== ATP-binding cassette sub-family F member 2 (Dmel\CG9281), Drosophila melanogaster ==

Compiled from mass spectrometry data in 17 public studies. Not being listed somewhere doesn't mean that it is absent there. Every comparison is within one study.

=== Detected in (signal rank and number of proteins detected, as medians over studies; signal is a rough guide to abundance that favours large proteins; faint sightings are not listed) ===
* prepupa  rank 500 of 6900 (1 study)
* testis  rank 850 of 5700 (1 study)
* embryo  rank 530 of 1600 (1 study)
* S2 cells  rank 520 of 1400 (1 study)
* S2 cells (Drosophila melanogaster with Cricket paralysis virus)  rank 600 of 1400 (1 study)
* larva  rank 1400 of 5100 (2 studies, 240 to 2500)
* head  rank 1500 of 5100 (2 studies, 800 to 2200)
* midgut  rank 1100 of 2400 (1 study)
* male accessory gland  rank 920 of 1500 (1 study)
* flight muscle  rank 1200 of 2200 (1 study)
* whole body  rank 1600 of 4300 (2 studies, 1300 to 1900)

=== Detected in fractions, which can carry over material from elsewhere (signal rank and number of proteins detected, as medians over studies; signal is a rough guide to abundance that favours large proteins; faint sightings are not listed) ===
* L2-4 cells, final pellet  rank 460 of 3300 (1 study)
* L2-4 cells, soluble nuclear extract  rank 650 of 3800 (1 study)
* Kc167 cells, nucleus  rank 700 of 3600 (1 study)
* L2-4 cells, cytoplasm  rank 960 of 3300 (1 study)
* L2-4 cells, membranes  rank 1100 of 3900 (1 study)

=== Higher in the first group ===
* P. entomophila infection (16 h) vs uninfected, in dissected guts of adult female Drosophila melanogaster: 1.5× (n=5)

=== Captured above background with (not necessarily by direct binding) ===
* formaldehyde crosslinked vs non-crosslinked, in oligo-dT polyA+ RNA pull-downs from Drosophila S2 cells: 8.9× (n=3)
* Cmb:GFP with GFP nanobody-TurboID vs flies without Cmb:GFP, in streptavidin pull-downs from testes lysates of Drosophila expressing GFP nanobody-TurboID: 2.4× (n=3)

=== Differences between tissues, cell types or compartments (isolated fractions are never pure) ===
* jump muscle vs flight muscle, in Drosophila melanogaster: 1.3× higher (n=2)